== LPE 18:0_0:0 ==

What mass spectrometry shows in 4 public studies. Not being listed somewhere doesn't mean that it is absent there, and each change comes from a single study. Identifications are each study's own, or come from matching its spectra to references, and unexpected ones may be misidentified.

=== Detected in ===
blood plasma (Homo sapiens) | 2 studies
U2OS cells (Homo sapiens) | 1 study
blood plasma (Mus musculus) | 1 study